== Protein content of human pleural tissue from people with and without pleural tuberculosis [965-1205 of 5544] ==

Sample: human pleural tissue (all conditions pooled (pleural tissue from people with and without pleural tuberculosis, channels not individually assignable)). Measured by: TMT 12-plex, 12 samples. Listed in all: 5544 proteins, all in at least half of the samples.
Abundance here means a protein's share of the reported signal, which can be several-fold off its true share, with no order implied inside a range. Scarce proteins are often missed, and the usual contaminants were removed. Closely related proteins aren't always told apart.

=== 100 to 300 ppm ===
A1BG Alpha-1B-glycoprotein [P04217]
ABCF3 ATP-binding cassette sub-family F member 3 [Q9NUQ8]
ACAA2 3-ketoacyl-CoA thiolase, mitochondrial [P42765]
ACAP2 Arf-GAP with coiled-coil, ANK repeat and PH domain-containing protein 2 [Q15057]
ACBD5 Acyl-CoA-binding domain-containing protein 5 [Q5T8D3]
ADD2 Beta-adducin [P35612]
ADGRE5 Adhesion G protein-coupled receptor E5 [P48960]
AGL Glycogen debranching enzyme [P35573]
AGPAT3 1-acyl-sn-glycerol-3-phosphate acyltransferase gamma [Q9NRZ7]
AIFM1 Apoptosis-inducing factor 1, mitochondrial [O95831]
AK1 Adenylate kinase isoenzyme 1 [P00568]
AKAP12 A-kinase anchor protein 12 [Q02952]
AKR1B1 Aldo-keto reductase family 1 member B1 [P15121]
ALAD Delta-aminolevulinic acid dehydratase [P13716]
ALDH1L2 Mitochondrial 10-formyltetrahydrofolate dehydrogenase [Q3SY69]
ALDOC Fructose-bisphosphate aldolase C [P09972]
AOAH Acyloxyacyl hydrolase [P28039]
AP3M1 AP-3 complex subunit mu-1 [Q9Y2T2]
APOBR Apolipoprotein B receptor [Q0VD83]
APOL3 Apolipoprotein L3 [O95236]
APPL1 DCC-interacting protein 13-alpha [Q9UKG1]
ARFGAP3 ADP-ribosylation factor GTPase-activating protein 3 [Q9NP61]
ARHGAP18 Rho GTPase-activating protein 18 [Q8N392]
ARHGDIA Rho GDP-dissociation inhibitor 1 [P52565]
ARID1A AT-rich interactive domain-containing protein 1A [O14497]
ARRB1 Beta-arrestin-1 [P49407]
ATP1B3 Sodium/potassium-transporting ATPase subunit beta-3 [P54709]
ATXN10 Ataxin-10 [Q9UBB4]
C1QB Complement C1q subcomponent subunit B [P02746]
C2 Complement C2 [P06681]
C4BPB C4b-binding protein beta chain [P20851]
CAB39 Calcium-binding protein 39 [Q9Y376]
CAPRIN1 Caprin-1 [Q14444]
CASP1 Caspase-1 [P29466]
CAVIN2 Caveolae-associated protein 2 [O95810]
CCAR1 Cell division cycle and apoptosis regulator protein 1 [Q8IX12]
CCDC22 Coiled-coil domain-containing protein 22 [O60826]
CD209 CD209 antigen [Q9NNX6]
CD74 HLA class II histocompatibility antigen gamma chain [P04233]
CEP170 Centrosomal protein of 170 kDa [Q5SW79]
CFHR5 Complement factor H-related protein 5 [Q9BXR6]
CHCHD3 MICOS complex subunit MIC19 [Q9NX63]
CHMP2B Charged multivesicular body protein 2b [Q9UQN3]
CHMP4B Charged multivesicular body protein 4b [Q9H444]
CLIC1 Chloride intracellular channel protein 1 [O00299]
CMPK1 UMP-CMP kinase [P30085]
CNN1 Calponin-1 [P51911]
CNP 2',3'-cyclic-nucleotide 3'-phosphodiesterase [P09543]
COG1 Conserved oligomeric Golgi complex subunit 1 [Q8WTW3]
COG6 Conserved oligomeric Golgi complex subunit 6 [Q9Y2V7]
COL18A1 Collagen alpha-1(XVIII) chain [P39060]
COL6A6 Collagen alpha-6(VI) chain [A6NMZ7]
CORO1B Coronin-1B [Q9BR76]
COX5B Cytochrome c oxidase subunit 5B, mitochondrial [P10606]
CPM Carboxypeptidase M [P14384]
CPSF1 Cleavage and polyadenylation specificity factor subunit 1 [Q10570]
CSRP1 Cysteine and glycine-rich protein 1 [P21291]
CTNND1 Catenin delta-1 [O60716]
CTSZ Cathepsin Z [Q9UBR2]
CTTN Src substrate cortactin [Q14247]
DBNL Drebrin-like protein [Q9UJU6]
DEF6 Differentially expressed in FDCP 6 homolog [Q9H4E7]
DHX15 ATP-dependent RNA helicase DHX15 [O43143]
DHX30 ATP-dependent RNA helicase DHX30 [Q7L2E3]
DLAT Dihydrolipoyllysine-residue acetyltransferase component of pyruvate dehydrogenase complex, mitochondrial [P10515]
DLST Dihydrolipoyllysine-residue succinyltransferase component of 2-oxoglutarate dehydrogenase complex, mitochondrial [P36957]
DNAJB11 DnaJ homolog subfamily B member 11 [Q9UBS4]
DPP3 Dipeptidyl peptidase 3 [Q9NY33]
EHBP1L1 EH domain-binding protein 1-like protein 1 [Q8N3D4]
EIF2A Eukaryotic translation initiation factor 2A [Q9BY44]
EIF3E Eukaryotic translation initiation factor 3 subunit E [P60228]
EIF3G Eukaryotic translation initiation factor 3 subunit G [O75821]
EIF3H Eukaryotic translation initiation factor 3 subunit H [O15372]
EIF3L Eukaryotic translation initiation factor 3 subunit L [Q9Y262]
EIF4A1 Eukaryotic initiation factor 4A-I [P60842]
EIF5B Eukaryotic translation initiation factor 5B [O60841]
ELMO2 Engulfment and cell motility protein 2 [Q96JJ3]
EPS15L1 Epidermal growth factor receptor substrate 15-like 1 [Q9UBC2]
ESD S-formylglutathione hydrolase [P10768]
EVL Ena/VASP-like protein [Q9UI08]
F11 Coagulation factor XI [P03951]
FARSB Phenylalanine--tRNA ligase beta subunit [Q9NSD9]
FH Fumarate hydratase, mitochondrial [P07954]
FMR1 Fragile X messenger ribonucleoprotein 1 [Q06787]
FNDC3B Fibronectin type III domain-containing protein 3B [Q53EP0]
FUBP1 Far upstream element-binding protein 1 [Q96AE4]
GALNT2 Polypeptide N-acetylgalactosaminyltransferase 2 [Q10471]
GATM Glycine amidinotransferase, mitochondrial [P50440]
GDI1 Rab GDP dissociation inhibitor alpha [P31150]
GET3 ATPase GET3 [O43681]
GIMAP1 GTPase IMAP family member 1 [Q8WWP7]
GIT2 ARF GTPase-activating protein GIT2 [Q14161]
GK Glycerol kinase [P32189]
GNA13 Guanine nucleotide-binding protein subunit alpha-13 [Q14344]
GNAQ Guanine nucleotide-binding protein G(q) subunit alpha [P50148]
GNB2 Guanine nucleotide-binding protein G(I)/G(S)/G(T) subunit beta-2 [P62879]
GRK2 Beta-adrenergic receptor kinase 1 [P25098]
GSR Glutathione reductase, mitochondrial [P00390]
HDAC1 Histone deacetylase 1 [Q13547]
HEATR1 HEAT repeat-containing protein 1 [Q9H583]
HECTD1 E3 ubiquitin-protein ligase HECTD1 [Q9ULT8]
HIP1 Huntingtin-interacting protein 1 [O00291]
HMOX2 Heme oxygenase 2 [P30519]
HNRNPL Heterogeneous nuclear ribonucleoprotein L [P14866]
HTATIP2 Protein HTATIP2 [Q9BUP3]
HTT Huntingtin [P42858]
ICAM1 Intercellular adhesion molecule 1 [P05362]
IDE Insulin-degrading enzyme [P14735]
IDO1 Indoleamine 2,3-dioxygenase 1 [P14902]
IFI30 Gamma-interferon-inducible lysosomal thiol reductase [P13284]
IGHV3-7 Immunoglobulin heavy variable 3-7 [P01780]
IGKC Immunoglobulin kappa constant [P01834]
IGLC2 Immunoglobulin lambda constant 2 [P0DOY2]
ITGA1 Integrin alpha-1 [P56199]
ITPR1 Inositol 1,4,5-trisphosphate-gated calcium channel ITPR1 [Q14643]
KCTD12 BTB/POZ domain-containing protein KCTD12 [Q96CX2]
KIF13B Kinesin-like protein KIF13B [Q9NQT8]
LAMA5 Laminin subunit alpha-5 [O15230]
LBR Delta(14)-sterol reductase LBR [Q14739]
LMCD1 LIM and cysteine-rich domains protein 1 [Q9NZU5]
LRRK2 Leucine-rich repeat serine/threonine-protein kinase 2 [Q5S007]
LYN Tyrosine-protein kinase Lyn [P07948]
LYZ Lysozyme C [P61626]
MAGED2 Melanoma-associated antigen D2 [Q9UNF1]
MANBA Beta-mannosidase [O00462]
MAP2K1 Dual specificity mitogen-activated protein kinase kinase 1 [Q02750]
MIA2 Melanoma inhibitory activity protein 2 [Q96PC5]
MMP9 Matrix metalloproteinase-9 [P14780]
MRE11 Double-strand break repair protein MRE11 [P49959]
MYLK Myosin light chain kinase, smooth muscle [Q15746]
MYO1E Unconventional myosin-Ie [Q12965]
NARS1 Asparagine--tRNA ligase, cytoplasmic [O43776]
NBEAL2 Neurobeachin-like protein 2 [Q6ZNJ1]
NCKAP1 Nck-associated protein 1 [Q9Y2A7]
NEK9 Serine/threonine-protein kinase Nek9 [Q8TD19]
NLN Neurolysin, mitochondrial [Q9BYT8]
NNMT Nicotinamide N-methyltransferase [P40261]
NPL N-acetylneuraminate lyase [Q9BXD5]
NPLOC4 Nuclear protein localization protein 4 homolog [Q8TAT6]
NUP210 Nuclear pore membrane glycoprotein 210 [Q8TEM1]
NUP214 Nuclear pore complex protein Nup214 [P35658]
NUP54 Nucleoporin p54 [Q7Z3B4]
NUP85 Nuclear pore complex protein Nup85 [Q9BW27]
OPTN Optineurin [Q96CV9]
OSBP Oxysterol-binding protein 1 [P22059]
OXCT1 Succinyl-CoA:3-ketoacid coenzyme A transferase 1, mitochondrial [P55809]
P4HA2 Prolyl 4-hydroxylase subunit alpha-2 [O15460]
PACS1 Phosphofurin acidic cluster sorting protein 1 [Q6VY07]
PAFAH1B1 Platelet-activating factor acetylhydrolase IB subunit beta [P43034]
PAICS Bifunctional phosphoribosylaminoimidazole carboxylase/phosphoribosylaminoimidazole succinocarboxamide synthetase [P22234]
PAPSS1 Bifunctional 3'-phosphoadenosine 5'-phosphosulfate synthase 1 [O43252]
PARK7 Parkinson disease protein 7 [Q99497]
PCNA Proliferating cell nuclear antigen [P12004]
PCYT1A Choline-phosphate cytidylyltransferase A [P49585]
PDCD11 Protein RRP5 homolog [Q14690]
PDIA5 Protein disulfide-isomerase A5 [Q14554]
PDXK Pyridoxal kinase [O00764]
PFAS Phosphoribosylformylglycinamidine synthase [O15067]
PIK3R1 Phosphatidylinositol 3-kinase regulatory subunit alpha [P27986]
PITRM1 Presequence protease, mitochondrial [Q5JRX3]
PLAA Phospholipase A-2-activating protein [Q9Y263]
PLCB2 1-phosphatidylinositol 4,5-bisphosphate phosphodiesterase beta-2 [Q00722]
PLTP Phospholipid transfer protein [P55058]
POLR2B DNA-directed RNA polymerase II subunit RPB2 [P30876]
POR NADPH--cytochrome P450 reductase [P16435]
PPCS Phosphopantothenate--cysteine ligase [Q9HAB8]
PPFIBP1 Liprin-beta-1 [Q86W92]
PPP1CB Serine/threonine-protein phosphatase PP1-beta catalytic subunit [P62140]
PRDX3 Thioredoxin-dependent peroxide reductase, mitochondrial [P30048]
PRG4 Proteoglycan 4 [Q92954]
PRKCB Protein kinase C beta type [P05771]
PRPF19 Pre-mRNA-processing factor 19 [Q9UMS4]
PRPF40A Pre-mRNA-processing factor 40 homolog A [O75400]
PRPS2 Ribose-phosphate pyrophosphokinase 2 [P11908]
PSPC1 Paraspeckle component 1 [Q8WXF1]
PSTPIP2 Proline-serine-threonine phosphatase-interacting protein 2 [Q9H939]
PUF60 Poly(U)-binding-splicing factor PUF60 [Q9UHX1]
RAB14 Ras-related protein Rab-14 [P61106]
RAB2B Ras-related protein Rab-2B [Q8WUD1]
RAB35 Ras-related protein Rab-35 [Q15286]
RALB Ras-related protein Ral-B [P11234]
RALY RNA-binding protein Raly [Q9UKM9]
RAN GTP-binding nuclear protein Ran [P62826]
RANGAP1 Ran GTPase-activating protein 1 [P46060]
RAP1GDS1 Rap1 GTPase-GDP dissociation stimulator 1 [P52306]
RCC2 Protein RCC2 [Q9P258]
RFTN1 Raftlin [Q14699]
RNF40 E3 ubiquitin-protein ligase BRE1B [O75150]
RPL23 Large ribosomal subunit protein uL14 [P62829]
RPL24 Large ribosomal subunit protein eL24 [P83731]
RPL30 Large ribosomal subunit protein eL30 [P62888]
RPL7A Large ribosomal subunit protein eL8 [P62424]
RPS16 Small ribosomal subunit protein uS9 [P62249]
RPS6KA1 Ribosomal protein S6 kinase alpha-1 [Q15418]
RPS7 Small ribosomal subunit protein eS7 [P62081]
RPSA Small ribosomal subunit protein uS2 [P08865]
SAMD9 Sterile alpha motif domain-containing protein 9 [Q5K651]
SBDS Ribosome maturation protein SBDS [Q9Y3A5]
SCP2 Sterol carrier protein 2 [P22307]
SEC24D Protein transport protein Sec24D [O94855]
SERPINA5 Plasma serine protease inhibitor [P05154]
SIN3A Paired amphipathic helix protein Sin3a [Q96ST3]
SLC25A3 Solute carrier family 25 member 3 [Q00325]
SLC3A2 Amino acid transporter heavy chain SLC3A2 [P08195]
SNRPA1 U2 small nuclear ribonucleoprotein A' [P09661]
SNRPD2 Small nuclear ribonucleoprotein Sm D2 [P62316]
SNTB1 Beta-1-syntrophin [Q13884]
SNX3 Sorting nexin-3 [O60493]
SNX5 Sorting nexin-5 [Q9Y5X3]
SRSF1 Serine/arginine-rich splicing factor 1 [Q07955]
STAT3 Signal transducer and activator of transcription 3 [P40763]
STOM Stomatin [P27105]
STX7 Syntaxin-7 [O15400]
SUB1 Activated RNA polymerase II transcriptional coactivator p15 [P53999]
SUCLA2 Succinate--CoA ligase [ADP-forming] subunit beta, mitochondrial [Q9P2R7]
SUGT1 Protein SGT1 homolog [Q9Y2Z0]
SULT1A1 Sulfotransferase 1A1 [P50225]
TBC1D15 TBC1 domain family member 15 [Q8TC07]
TBL2 Transducin beta-like protein 2 [Q9Y4P3]
THRAP3 Thyroid hormone receptor-associated protein 3 [Q9Y2W1]
THUMPD1 THUMP domain-containing protein 1 [Q9NXG2]
TMOD3 Tropomodulin-3 [Q9NYL9]
TMX1 Thioredoxin-related transmembrane protein 1 [Q9H3N1]
TOR1AIP1 Torsin-1A-interacting protein 1 [Q5JTV8]
TRIP10 Cdc42-interacting protein 4 [Q15642]
TWF2 Twinfilin-2 [Q6IBS0]
TXLNA Alpha-taxilin [P40222]
UBE3A Ubiquitin-protein ligase E3A [Q05086]
USP47 Ubiquitin carboxyl-terminal hydrolase 47 [Q96K76]
USP5 Ubiquitin carboxyl-terminal hydrolase 5 [P45974]
VCAM1 Vascular cell adhesion protein 1 [P19320]
VPS11 Vacuolar protein sorting-associated protein 11 homolog [Q9H270]
VPS35L VPS35 endosomal protein-sorting factor-like [Q7Z3J2]
VPS39 Vam6/Vps39-like protein [Q96JC1]
VPS4B Vacuolar protein sorting-associated protein 4B [O75351]
VWA5A von Willebrand factor A domain-containing protein 5A [O00534]
WDFY4 WD repeat- and FYVE domain-containing protein 4 [Q6ZS81]
WDR26 WD repeat-containing protein 26 [Q9H7D7]
XPOT Exportin-T [O43592]
ZFYVE16 Zinc finger FYVE domain-containing protein 16 [Q7Z3T8]
ZNF638 Zinc finger protein 638 [Q14966]